Aco1 Cytoplasmic aconitate hydratase in Rattus norvegicus

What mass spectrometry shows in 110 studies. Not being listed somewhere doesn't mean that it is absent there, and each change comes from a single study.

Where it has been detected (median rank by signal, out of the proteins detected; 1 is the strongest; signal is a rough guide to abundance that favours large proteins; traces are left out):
- neurointermediate lobe of pituitary: no. 290 of 7400 (2 studies, 280 to 310)
- kidney: no. 240 of 4000 (6 studies, 150 to 360)
- left atrium: no. 320 of 5600 (1 study)
- ovary: no. 210 of 2400 (1 study)
- right atrium: no. 340 of 5700 (1 study)
- cerebrospinal fluid: no. 150 of 990 (1 study)
- left ventricle: no. 370 of 5400 (1 study)
- RCS cells: no. 300 of 3400 (1 study)
- liver: no. 320 of 3300 (13 studies, middle half 250 to 340)
- NR8383 cells: no. 350 of 3700 (2 studies, 290 to 410)
- cochlea: no. 290 of 2000 (1 study)
- urine: no. 290 of 1900 (1 study)
- INS-1 832/13 cells: no. 380 of 3200 (1 study)
- heart ventricle: no. 320 of 2100 (1 study)
- colon: no. 300 of 1800 (1 study)
- NR8383 macrophages: no. 260 of 1300 (1 study)
- right ventricle: no. 410 of 3200 (2 studies, 350 to 460)
- kidney tubules: no. 570 of 5900 (1 study)
- INS-1 cells: no. 550 of 5000 (1 study)
- heart left ventricle: no. 470 of 3300 (4 studies, 340 to 640)
- INS-1E cells: no. 640 of 6300 (2 studies, 500 to 790)
- thymus: no. 560 of 3800 (1 study)
- oligodendrocyte precursor cells: no. 540 of 3400 (1 study)
- prostate: no. 570 of 3900 (1 study)
- cardiomyocyte-neuron co-culture: no. 480 of 2500 (1 study)
- lateral septum: no. 610 of 3800 (1 study)
- primitive heart tube: no. 860 of 7100 (1 study)
- Sertoli cells: no. 680 of 4400 (1 study)
- visual cortex: no. 450 of 1900 (1 study)
- frontal cortex: no. 790 of 5800 (2 studies, 590 to 1000)
- primary hepatocytes: no. 490 of 2200 (1 study)
- atrial cardiomyocytes: no. 720 of 4400 (1 study)
- cardiomyocytes: no. 660 of 3500 (4 studies, 450 to 1800)
- heart primordium: no. 950 of 7200 (1 study)
- hippocampus: no. 760 of 4200 (10 studies, middle half 620 to 1100)
- heart: no. 560 of 2100 (14 studies, middle half 460 to 640)
- cardiac fibroblasts: no. 650 of 2800 (1 study)
- cerebellar white matter: no. 880 of 4900 (1 study)
- medial amygdala: no. 850 of 4500 (1 study)
- spleen: no. 650 of 2600 (1 study)
- cortical neurons: no. 740 of 3300 (2 studies, 630 to 850)
- lung: no. 920 of 5100 (3 studies, 760 to 1100)
- muscle: no. 510 of 1400 (1 study)
- testis: no. 740 of 3000 (4 studies, 570 to 1300)
- glomerulus: no. 1100 of 6200 (1 study)
- spinal cord: no. 1000 of 5500 (4 studies, 430 to 1500)
- brain: no. 750 of 3000 (8 studies, middle half 650 to 980)
- cerebellum molecular layer: no. 1000 of 5100 (1 study)
- astrocytes: no. 860 of 3700 (1 study)
- submandibular gland: no. 980 of 4700 (1 study)
- neocortex: no. 840 of 3300 (1 study)
- cultured neuronal cells: no. 1200 of 6300 (1 study)
- trigeminal ganglion: no. 1100 of 4800 (1 study)
- skeletal muscle: no. 780 of 2600 (2 studies, 620 to 940)
- spermatocytes: no. 1000 of 4300 (1 study)
- medial prefrontal cortex: no. 1100 of 4500 (1 study)
- plantaris muscle: no. 570 of 1100 (1 study)
- bronchoalveolar lavage fluid: no. 570 of 1100 (1 study)
- PC12 cells: no. 1000 of 3600 (3 studies, 290 to 1400)
- skin: no. 490 of 780 (1 study)
- nucleus accumbens: no. 1500 of 5900 (2 studies, 850 to 2200)
- spermatids: no. 1300 of 4200 (1 study)
- ependymal cells: no. 760 of 1100 (1 study)
- C6 cells: no. 830 of 1300 (1 study)
- R28 cells: no. 2200 of 4200 (1 study)
- bone marrow mesenchymal stromal cells: no. 3300 of 7300 (1 study)

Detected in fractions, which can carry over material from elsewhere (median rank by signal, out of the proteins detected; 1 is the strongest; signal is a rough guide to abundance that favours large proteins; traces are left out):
- juxtamedullary renal cortex, depleted of abundant proteins: no. 42 of 1500 (1 study)
- outer renal cortex, depleted of abundant proteins: no. 47 of 1500 (1 study)
- INS-1E cells, cytoplasm: no. 370 of 6800 (1 study)
- prefrontal cortex, cytosol: no. 200 of 1200 (1 study)
- PC12 cells, culture medium: no. 280 of 1900 (1 study)
- hippocampus, synaptoneurosomes: no. 510 of 3800 (1 study)
- NR8383 cells, culture medium: no. 230 of 780 (1 study)
- cultured neurons, membranes: no. 450 of 2300 (1 study)
- frontal cortex, synaptosomes: no. 830 of 6700 (1 study)
- cultured neuronal cells, culture medium: no. 580 of 2900 (1 study)
- liver, microsomes: no. 1100 of 5400 (1 study)
- L6 myoblasts, membranes: no. 1600 of 6200 (1 study)

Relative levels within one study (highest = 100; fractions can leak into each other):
- kidney 100, liver 82, heart 22, skeletal muscle 20, down to lung 16
- kidney 100, skeletal muscle 21, lung 18, testis 16
- kidney 100, liver 70, testis 32, brain 29
- tumor cell spheroids 100, angiotumoroids 52, microvascular fragment spheroids 45
- fractions of INS-1E cells: cytoplasm 100, whole 32, nucleus 1, membranes 1

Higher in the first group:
- 7-day myotubes vs undifferentiated myoblasts — membrane-enriched fraction of rat L6 myoblast cell line differentiated into myotubes — 1.4x (n=3)

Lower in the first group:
- angiotumoroid (tumor cells plus microvascular fragments) vs tumor cell spheroid — angiotumoroids of primary rat breast tumor cells co-cultured with adipose-derived microvascular fragments in low-attachment culture vs spheroids of primary rat breast tumor cells grown in low-attachment culture — 1.8x (n=4)
- bile acid diet (1% w/w, 10 days) vs control diet — colonic epithelial cells isolated from male Wistar Munich rats — 1.3x (n=5)
- bronchopulmonary dysplasia model with vehicle vs sham — lungs of neonatal rats — 2x (n=6)

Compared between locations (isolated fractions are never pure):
- brain vs liver — Rattus norvegicus — 2.3x lower (n=3)
- cytoplasm vs total lysate — Rattus norvegicus INS-1E cells — 2.4x higher (n=3)
- membrane fraction vs total lysate — Rattus norvegicus INS-1E cells — 34x lower (n=3)
- nucleus vs total lysate — Rattus norvegicus INS-1E cells — 24x lower (n=3)
- kidney vs lung — Rattus norvegicus — 7x higher (n=8, technical repeats)
- tubules vs glomeruli, after ex vivo perifusion — Rattus norvegicus — 2.7x higher (n=3)
- liver vs brain — Rattus norvegicus — 4x higher (n=8, technical repeats)
- lung vs kidney — Rattus norvegicus — 6x lower (n=4)
- skeletal muscle vs liver, both fresh frozen — Rattus norvegicus — 2.8x lower (n=4)
- leg muscle vs kidney — Rattus norvegicus — 4.4x lower (n=4)
- testis vs liver, both fresh frozen — Rattus norvegicus — 4.1x lower (n=4)
- testis vs kidney — Rattus norvegicus — 6.1x lower (n=4)
- testis vs liver — Rattus norvegicus — 2.1x lower (n=3)